== Hspa1l – Heat shock 70 kDa protein 1-like in Rattus norvegicus ==

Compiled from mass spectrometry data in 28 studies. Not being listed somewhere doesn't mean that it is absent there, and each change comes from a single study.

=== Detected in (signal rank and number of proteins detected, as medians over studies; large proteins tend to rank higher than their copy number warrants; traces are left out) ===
spermatids [no. 100 of 4200 (1 study)]
testis [no. 91 of 3000 (4 studies, 6 to 560)]
spermatocytes [no. 180 of 4300 (1 study)]
muscle [no. 130 of 1400 (1 study)]
trigeminal ganglion [no. 250 of 4800 (1 study)]
NR8383 macrophages [no. 180 of 1300 (1 study)]
C6 cells [no. 250 of 1300 (1 study)]
bone marrow mesenchymal stromal cells [no. 980 of 7300 (1 study)]
NR8383 cells [no. 740 of 3700 (2 studies, 190 to 1300)]
PC12 cells [no. 770 of 3900 (1 study)]
kidney [no. 830 of 3900 (4 studies, 190 to 5400)]
urine [no. 660 of 1900 (1 study)]
brain [no. 1000 of 3200 (4 studies, 260 to 4400)]
frontal cortex [no. 1500 of 4800 (1 study)]
liver [no. 1100 of 2400 (5 studies, 350 to 3100)]
hippocampus [no. 1900 of 5000 (4 studies, 1100 to 5100)]
Sertoli cells [no. 1900 of 4400 (1 study)]
skeletal muscle [no. 1700 of 3400 (1 study)]
INS-1E cells [no. 3200 of 10000 (1 study)]
spinal cord [no. 2900 of 6700 (2 studies, 2500 to 3400)]
astrocytes [no. 2500 of 3700 (1 study)]
lung [no. 4300 of 7600 (2 studies, 1800 to 6900)]

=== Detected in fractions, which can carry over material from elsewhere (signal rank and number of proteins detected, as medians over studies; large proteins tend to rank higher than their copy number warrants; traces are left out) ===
spermatids, manchette [no. 49 of 1700 (1 study)]
liver, microsomes [no. 260 of 5400 (1 study)]
INS-1E cells, cytoplasm [no. 2000 of 6800 (1 study)]

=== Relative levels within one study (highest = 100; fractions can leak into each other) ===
testis 100, liver 7, spleen 1
testis 100, skeletal muscle 47, kidney 44, lung 22
testis 100, kidney 12, brain 8, liver 6
fractions of INS-1E cells: cytoplasm 100, nucleus 55, whole 50, membranes 24

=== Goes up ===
supravalvar aortic stenosis vs sham control, both sedentary [left ventricle myocardium of adult Wistar rats]: 4.8x (n=10)

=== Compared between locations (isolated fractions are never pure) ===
membrane fraction vs total lysate [Rattus norvegicus INS-1E cells]: 2.7x lower (n=3)
lung vs kidney [Rattus norvegicus]: 1.9x lower (n=4)
skeletal muscle vs liver, both fresh frozen [Rattus norvegicus]: 14x higher (n=4)
testis vs liver, both fresh frozen [Rattus norvegicus]: 43x higher (n=4)
testis vs kidney [Rattus norvegicus]: 2.3x higher (n=4)
testis vs liver [Rattus norvegicus]: 11x higher (n=3)